**PE O-18:3_22:5**

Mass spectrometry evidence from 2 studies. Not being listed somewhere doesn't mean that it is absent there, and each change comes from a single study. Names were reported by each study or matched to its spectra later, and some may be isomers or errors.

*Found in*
adrenal gland (Mus musculus); 1 study
ear skin (Mus musculus); 1 study
skeletal muscle (Mus musculus); 1 study
small intestine (Mus musculus); 1 study
lung airways (Mus musculus); 1 study

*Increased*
ear skin of 8-10 week old male C57BL/6J mice; Fads2 knockout vs wild type: 2.1-fold (n=3)
skeletal muscle of 8-10 week old male C57BL/6J mice; Fads2 knockout vs wild type: 2.5-fold (n=3)